At5g22480 – Zinc finger ZPR1-type domain-containing protein in Arabidopsis thaliana [AT5G22480]

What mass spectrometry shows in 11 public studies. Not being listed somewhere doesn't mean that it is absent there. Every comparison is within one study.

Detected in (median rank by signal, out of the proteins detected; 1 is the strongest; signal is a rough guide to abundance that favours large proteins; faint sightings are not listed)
* cell suspension culture — rank 1700 of 4800 (1 study)
* seedling — rank 2500 of 6000 (4 studies, 1900 to 3900)
* root — rank 3800 of 7100 (4 studies, 2700 to 4900)

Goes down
* whole seedlings of Arabidopsis thaliana Col-0 grown 3 days in the dark; 96 h white light vs 0 h (etiolated): 7.7x (n=3)
* Arabidopsis thaliana Col-0 plants; carbon starvation vs control with carbon: 3x (n=4)
* Arabidopsis thaliana plants; carbon starvation vs control with carbon, in atg7 knockout: 2.1x (n=4)
* Arabidopsis thaliana plants; carbon starvation vs control with carbon, in atg8 nine-gene mutant: 2.6x (n=4)